**Homo sapiens DOCK6 Dedicator of cytokinesis protein 6 (entries 1 to 182 of 365)**

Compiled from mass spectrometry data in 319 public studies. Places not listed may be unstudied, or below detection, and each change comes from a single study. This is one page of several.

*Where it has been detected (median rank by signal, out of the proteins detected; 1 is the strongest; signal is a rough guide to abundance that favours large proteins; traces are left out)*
iPSC-derived midbrain progenitor cells — #370 of 6700 (1 study)
endothelial cells — #430 of 4300 (1 study)
dermal microvascular endothelial cells — #580 of 6500 (1 study)
liver sinusoidal endothelial cells — #950 of 6800 (1 study)
patient-derived tumoroids — #970 of 6600 (1 study)
RPTEC/TERT1 cells — #770 of 4000 (1 study)
dermal lymphatic endothelial cells — #860 of 4600 (1 study)
anterior lens capsule — #1100 of 5500 (1 study)
myocardium — #1300 of 6000 (1 study)
head and neck squamous cell carcinoma tumor — #1600 of 9200 (1 study)
internal thoracic artery endothelial cells — #920 of 3000 (1 study)
BT-20 cells — #1600 of 8100 (1 study)
NCI-H2030 cells — #1400 of 6200 (1 study)
HBLAK cells — #880 of 2400 (1 study)
brain microvascular endothelial cells — #1400 of 4900 (5 studies, 950 to 2500)
HSMM-C3 cells — #1300 of 4100 (1 study)
lentoid bodies — #1900 of 8700 (1 study)
GSC456 glioblastoma stem cells — #1700 of 7000 (1 study)
CHP-212 cells — #890 of 1900 (1 study)
umbilical vein endothelial cells — #1600 of 5900 (3 studies, 1200 to 1600)
MCF7 and T47D cells — #1900 of 7400 (1 study)
HFFF2 cells (Homo sapiens with Human betaherpesvirus 5) — #1900 of 6800 (1 study)
N/TERT-1 keratinocytes — #1900 of 6900 (1 study)
HUVEC — #1900 of 6500 (5 studies, 1200 to 2700)
KBM-7 cells — #2000 of 7500 (1 study)
KYSE-270 cells — #2200 of 8300 (1 study)
LS180 cells — #2500 of 11000 (1 study)
pancreatic neuroendocrine neoplasm — #2100 of 7000 (1 study)
KCNR cells — #2400 of 8700 (1 study)
MRC-5 cells — #1900 of 5900 (1 study)
endothelial colony forming cells — #2300 of 8300 (1 study)
organotypic epidermis — #2100 of 6700 (1 study)
aortic endothelial cells — #2000 of 6100 (2 studies, 1100 to 2900)
lung microvascular endothelial cells — #1800 of 4600 (1 study)
lung endothelial cells — #2500 of 8500 (1 study)
kidney tubular epithelial cells — #2600 of 9200 (1 study)
MRC-5 cells (Homo sapiens with Simian adenovirus Y25 with Severe acute respiratory syndrome coronavirus 2) — #2100 of 5900 (1 study)
coronary artery endothelial cells — #1700 of 3900 (2 studies, 1400 to 2000)
EA.hy926 cells — #2400 of 7900 (2 studies, 1600 to 3300)
breast tumor — #1900 of 4700 (2 studies, 1500 to 2300)
cardiac endothelial cells — #2500 of 8400 (1 study)
blood outgrowth endothelial cells — #2500 of 8300 (1 study)
ReN-derived astrocytes — #1400 of 2300 (1 study)
placenta barrier model — #2400 of 7000 (1 study)
iPSC-derived endothelial cells — #2400 of 6700 (1 study)
skin — #1700 of 3200 (2 studies, 1500 to 1800)
kidney endothelial cells — #2700 of 8500 (1 study)
enteroids — #2400 of 6300 (1 study)
brain endothelial cells — #2700 of 8500 (1 study)
iPSC-derived cardiomyocytes — #3100 of 11000 (1 study)
COR-L24 cells — #2700 of 8500 (1 study)
liver endothelial cells — #2800 of 8400 (1 study)
KM12 cells — #2500 of 6700 (1 study)
induced hepatocytes — #2400 of 5900 (1 study)
bronchial epithelial cells (Homo sapiens with Severe acute respiratory syndrome-related coronavirus) — #2300 of 5400 (1 study)
mesangial cells — #2600 of 6800 (1 study)
colorectal cancer organoids — #2500 of 6300 (2 studies, 1500 to 3400)
MDA-MB-468 cells — #3000 of 8800 (2 studies, 2600 to 3400)
bronchial epithelial cells (Homo sapiens with Severe acute respiratory syndrome coronavirus 2) — #2400 of 5400 (1 study)
bronchial epithelial cells — #2400 of 5500 (1 study)
GP2d cells — #2600 of 6200 (1 study)
OKF6/TERT1 cells — #2100 of 4100 (1 study)
hepatic stellate cells — #2600 of 6400 (1 study)
H4 cells — #2400 of 5100 (1 study)
A549 cells (Homo sapiens with Influenza A virus) — #3100 of 8800 (2 studies, 2300 to 3800)
OE33 cells — #2400 of 5500 (1 study)
KM12L4a cells — #2500 of 5600 (1 study)
iPSC-derived neural cells — #3000 of 8300 (1 study)
RD cells — #2900 of 7700 (2 studies, 2800 to 3000)
cerebellum — #2100 of 3900 (1 study)
HGEK-16 gingival keratinocytes (Homo sapiens with Aggregatibacter aphrophilus) — #1900 of 3300 (1 study)
synovial membrane — #2800 of 7000 (1 study)
intestinal organoid monolayers (Homo sapiens with microbial community) — #2700 of 6300 (1 study)
iPSC-derived neurons — #3100 of 8200 (2 studies, 1100 to 5000)
lung — #3200 of 8800 (3 studies, 2000 to 3300)
fibroblasts (Homo sapiens with human cytomegalovirus) — #2800 of 6600 (1 study)
LS1034 cells — #3000 of 7900 (1 study)
RH36 cells — #2200 of 4300 (1 study)
NCI-H660 cells — #3400 of 9500 (1 study)
low-grade serous ovarian cancer cells — #2000 of 3400 (1 study)
HFFF-TERT fibroblasts (Homo sapiens with Human betaherpesvirus 5) — #2900 of 7000 (2 studies, 2000 to 3800)
KM12C cells — #2900 of 6800 (1 study)
mesenchymal stem cells — #2900 of 6800 (1 study)
PC-3 cells — #3100 of 7600 (3 studies, 3000 to 4100)
HGEK-16 gingival keratinocytes (Homo sapiens with Aggregatibacter aphrophilus with Aggregatibacter actinomycetemcomitans) — #2000 of 3300 (1 study)
intestinal epithelial cell monolayers — #2600 of 5500 (1 study)
D283 Med cells — #3500 of 9600 (1 study)
heart left ventricle — #2600 of 5300 (2 studies, 870 to 4400)
A431 cells — #3200 of 7900 (1 study)
MCF7 cells — #2900 of 6400 (17 studies, middle half 1900 to 3400)
kidney tubules — #2500 of 5000 (1 study)
SW620 cells — #3000 of 6800 (3 studies, 310 to 4000)
Jurkat cells — #3300 of 8300 (2 studies, 2800 to 3800)
pancreas — #2900 of 6200 (1 study)
LNCaP AI cells — #3000 of 6700 (1 study)
valve interstitial cells — #3200 of 7600 (1 study)
HFFF2 cells — #3000 of 6700 (1 study)
HMy2.C1R cells — #3200 of 7700 (1 study)
SH-SY5Y cells — #3500 of 8700 (7 studies, 2000 to 4300)
prostate cancer organoids — #3200 of 7100 (1 study)
GAMG cells — #3100 of 6600 (1 study)
Huh7 cells — #3800 of 9800 (3 studies, 3400 to 4500)
Mast97 cells — #3600 of 8700 (1 study)
iPSC-derived neuronal cells — #3300 of 7600 (1 study)
OCI-Ly1 cells — #3400 of 7900 (1 study)
DLD-1 cells — #3400 of 7800 (4 studies, 1600 to 6000)
BT-474 cells — #3400 of 8000 (2 studies, 2600 to 4300)
pancreatic duct-like organoids — #2700 of 5000 (2 studies, 2300 to 3100)
trophectoderm-like cells — #3600 of 8600 (1 study)
SU.86.86 cells — #3400 of 7900 (1 study)
THP-1 macrophages — #2500 of 4000 (2 studies, 400 to 4500)
kidney — #2800 of 5200 (2 studies, 2300 to 3300)
HCCLM3 cells — #3000 of 5800 (1 study)
colon organoids — #2900 of 5400 (2 studies, 1300 to 4500)
esophagus — #3000 of 5900 (2 studies)
induced neurons — #3400 of 7600 (3 studies, 1200 to 5000)
cultured breast cell line — #3300 of 6900 (1 study)
Hs 578T cells — #3000 of 5600 (2 studies, 2800 to 3100)
MV4-11 cells — #3300 of 7000 (4 studies, 2200 to 4100)
astrocytes — #2700 of 4800 (2 studies, 1700 to 3800)
OCI-AML3 cells — #2600 of 4300 (1 study)
iPSC-derived cardioids — #2700 of 4600 (1 study)
NCI-H929 cells — #3700 of 8500 (1 study)
KM12SM cells — #3300 of 6700 (1 study)
SW1463 cells — #3700 of 8600 (1 study)
colon mucosa — #2900 of 4900 (1 study)
DKFZ-BT66 cells — #3100 of 5700 (1 study)
kidney tubulointerstitium — #3400 of 6800 (1 study)
colorectal adenoma — #3300 of 6300 (2 studies, 2900 to 3600)
embryonic stem cells — #3800 of 8100 (4 studies, 3000 to 4900)
HEK293 cells — #3800 of 8200 (11 studies, middle half 3100 to 4800)
mature monocyte-derived dendritic cells (Homo sapiens with human herpesvirus 1) — #2600 of 3800 (1 study)
ARPE-19 cells — #3900 of 8300 (1 study)
MIA PaCa-2 cells — #3400 of 6500 (4 studies, 3000 to 5900)
LNCaP cells — #3700 of 7600 (2 studies, 3000 to 4500)
NCI-H1975 cells — #3800 of 7900 (1 study)
kidney cortex — #3400 of 6200 (1 study)
A-498 cells — #3800 of 7400 (1 study)
NCI-H1568 cells — #3800 of 7200 (1 study)
colon — #2900 of 4400 (4 studies, 2400 to 4700)
SW1990 cells — #3700 of 7000 (1 study)
MAST109 cells — #4200 of 8700 (1 study)
iPSC-derived macrophages — #4300 of 9100 (1 study)
pleura — #3400 of 5500 (1 study)
RKO cells — #3800 of 7100 (4 studies, 3400 to 4300)
exocrine pancreas parenchyma — #3500 of 5900 (1 study)
RC-K8 cells — #4000 of 7800 (1 study)
midbrain organoids — #3600 of 6300 (1 study)
TT cells — #4100 of 8100 (1 study)
pancreatic tumor — #4100 of 8200 (2 studies, 3600 to 4700)
HCT116 cells — #3800 of 6700 (10 studies, middle half 3400 to 4500)
PSN1 cells — #4400 of 8900 (1 study)
iPSC-derived cardiac cells — #3900 of 6800 (1 study)
U2OS cells — #4200 of 7800 (6 studies, 3600 to 5200)
fibroblasts — #4100 of 7300 (1 study)
metastatic pancreatic ductal adenocarcinoma tumor — #4000 of 7000 (1 study)
soleus muscle — #3700 of 5800 (1 study)
MEG-01 cells — #4100 of 7300 (2 studies, 3200 to 5000)
brain — #3800 of 6300 (1 study)
MDA-MB-231 cells — #4200 of 7700 (5 studies, 3300 to 5200)
HT-29 cells — #4600 of 9100 (3 studies, 3700 to 4700)
SK-MEL-147 cells — #4400 of 8000 (1 study)
LPS141 cells — #4400 of 8200 (1 study)
TEX cells — #4000 of 6800 (1 study)
medulloblastoma — #4200 of 7200 (1 study)
renal proximal tubular epithelial cells — #4300 of 7500 (1 study)
pancreatic stroma — #3600 of 5300 (1 study)
fibroblasts (Homo sapiens with Murine respirovirus) — #4300 of 7300 (1 study)
cancer cell lines — #4100 of 6600 (1 study)
cultured cancer cells — #4600 of 8300 (1 study)
HPAC cells — #3900 of 6100 (1 study)
glioblastoma cells — #4300 of 7200 (3 studies, 3500 to 5200)
BLM cells — #4400 of 7700 (1 study)
cancer-associated fibroblasts — #4100 of 6700 (2 studies, 4000 to 4200)
renal proximal tubular epithelial cells (Homo sapiens with BK polyomavirus) — #4400 of 7500 (1 study)
colon goblet cells — #4200 of 6800 (1 study)
HEK293T cells — #4300 of 7000 (7 studies, 2700 to 5400)
MCF10A cells — #4400 of 7300 (4 studies, 3700 to 5000)
embryoid bodies — #4400 of 7200 (1 study)
urothelial cells (Homo sapiens with BK polyomavirus) — #4400 of 7500 (1 study)
THP-1 macrophages (Homo sapiens with Vaccinia virus) — #4400 of 7200 (1 study)
induced pluripotent stem cells — #4600 of 7800 (9 studies, middle half 4100 to 4800)